# Small molecules in human spot urine (reversed-phase LC-MS, negative mode) (rows 1–154 of 309)

Mid-stream morning spot urine from non-fasting adult volunteers was snap-frozen right after collection, with no preservative and no freeze-thaw. It was profiled by untargeted reversed-phase LC-MS in negative ion mode. This mode favours acids and sulfate or glucuronide conjugates.

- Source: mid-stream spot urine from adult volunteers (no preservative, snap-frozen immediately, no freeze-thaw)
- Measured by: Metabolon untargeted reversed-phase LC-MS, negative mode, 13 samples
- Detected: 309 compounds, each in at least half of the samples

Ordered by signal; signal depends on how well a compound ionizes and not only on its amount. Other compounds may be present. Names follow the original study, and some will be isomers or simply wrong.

rank	name
1	Citric acid
2	p-Cresol sulfate
3	Uric acid
4	Indoxyl sulfate
5	Phenol sulfate
6	2-Furoylglycine
7	Sulfate (tentative)
8	Salicyluric acid
9	4-Pyridoxic acid
10	Catechol sulfate
11	Acesulfame
12	Pyroglutamic acid
13	Pseudouridine
14	Acetaminophen
15	3-Hydroxyhippuric acid
16	4-Methylcatechol sulfate
17	4-Hydroxyhippuric acid
18	1,2,3-Benzenetriol sulfate
19	Pantothenic acid
20	Histidine
21	N1-Methyl-2-pyridone-5-carboxamide
22	3-Hydroxypyridine sulfate
23	O-Methylcatechol sulfate
24	Acetaminophen sulfate
25	Cinnamoylglycine
26	3-Methylhistidine
27	Acetaminophen glucuronide
28	1,7-Dimethyluric acid
29	p-Cresol glucuronide (tentative)
30	1-Methylxanthine
31	5,6-Dihydrouridine
32	Hydrochlorothiazide
33	3-Methoxycatechol sulfate
34	O-Sulfotyrosine
35	3-Methylxanthine
36	Vanillylmandelic acid
37	Taurine
38	2-Aminophenol sulfate
39	2-Methoxyresorcinol sulfate
40	2-Acetamidophenol sulfate
41	4-Hydroxyphenylacetic acid
42	1,3,7-Trimethyluric acid
43	2-Hydroxyacetaminophen sulfate (tentative)
44	Isovalerylglycine
45	3-Hydroxyisovaleric acid
46	N-Acetylaspartic acid
47	Androsterone glucuronide
48	4-Vinylphenol sulfate
49	2-Methoxyacetaminophen sulfate (tentative)
50	N2,N5-Diacetylornithine
51	Hexanoylglutamine
52	N-Acetylcarnosine
53	Etiocholanolone glucuronide
54	2-Methoxyacetaminophen glucuronide (tentative)
55	N-Acetylasparagine
56	2-Methylcitric acid or Homocitric acid
57	3-Methylcatechol sulfate
58	beta-Citrylglutamic acid
59	Ferulic acid 4-sulfate
60	Oxalic acid
61	3-(N-Acetylcystein-S-yl)acetaminophen
62	Malic acid
63	6-Hydroxyindole sulfate
64	N-Acetyltaurine
65	Ferulylglycine
66	Furaneol sulfate
67	2,3-Dihydroxy-2-methylbutyric acid
68	Azelaic acid
69	Gentisic acid
70	Vanillic alcohol sulfate
71	Uracil
72	Fucitol
73	Dehydroascorbic acid
74	11-Ketoetiocholanolone glucuronide
75	Hydroquinone sulfate
76	Homovanillic acid
77	gamma-CEHC glucuronide (tentative)
78	1,3-Dimethyluric acid
79	Hexanoylglycine
80	Pregnanediol-3-glucuronide
81	4-Octenedioic acid
82	5-Hydroxyhexanoic acid
83	N-Acetylhistidine
84	Androstenediol disulfate
85	Indolepropionylglycine
86	4-Hydroxyphenylacetylglutamine
87	Paraxanthine
88	Indolelactic acid
89	1,6-Anhydroglucose
90	Isobutyrylglycine
91	Lisinopril
92	Hydantoin-5-propionic acid
93	Pro-Hyp-Pro
94	1-Methylhistidine
95	trans-2-Hexenoylglycine
96	N-Acetylvaline
97	Carboxyibuprofen
98	Acetylsalicylic acid
99	N-Acetylisoleucine
100	N-Acetyl-beta-alanine
101	Androsterone sulfate
102	5-Hydroxymethyl-2-furoic acid
103	Eugenol sulfate
104	Pregnenediol disulfate (tentative)
105	Tartaric acid
106	Ibuprofen acyl glucuronide
107	3-(3-Hydroxyphenyl)propionic acid
108	6-Oxopiperidine-2-carboxylic acid
109	DHEA sulfate
110	3-Methyl-2-oxopentanoic acid
111	5-Hydroxyindoleacetic acid
112	1-Methylinosine
113	3-(4-Hydroxyphenyl)lactic acid
114	4-Hydroxymandelic acid
115	Indoleacetylglutamine
116	Theophylline
117	N-Acetylpyrraline
118	Dopamine 3-O-sulfate
119	3-(3-Hydroxyphenyl)propionic acid sulfate
120	Homocitrulline
121	2-Oxindole-3-acetic acid
122	4-Vinylguaiacol sulfate
123	Catechol glucuronide
124	Pyrraline
125	2-Methylbutyrylglycine
126	N-Acetylcitrulline
127	3,4-Dihydroxyphenylacetic acid sulfate
128	Phenylacetylglycine
129	Umbelliferone sulfate
130	N4-Acetylcytidine
131	17alpha-Hydroxypregnanolone glucuronide
132	1,5-Anhydroglucitol
133	4-Hydroxyphenylpyruvic acid
134	3,7-Dimethyluric acid
135	N-Formylanthranilic acid
136	Glycolithocholic acid sulfate (tentative)
137	Dihydroferulic acid
138	Galactosylglycerol (tentative)
139	3-Hydroxyindolin-2-one sulfate
140	Methyl 4-hydroxybenzoate sulfate
141	2-Hydroxyibuprofen
142	2-Butenoylglycine
143	16alpha-Hydroxy-DHEA 3-sulfate
144	4-Ethylphenyl sulfate
145	N2-Methylguanosine
146	Xanthurenic acid
147	Phenylacetylserine
148	Ethyl glucuronide
149	cAMP
150	21-Hydroxypregnenolone disulfate
151	4-Aminophenol sulfate
152	4-Hydroxybenzoic acid
153	N-Acetylcysteine
154	3,4-Dihydroxyphenylacetic acid

Many other entries come from diet or medication and vary between people, including artificial sweeteners such as acesulfame, and acetaminophen with its conjugates, hydrochlorothiazide and salicyluric acid.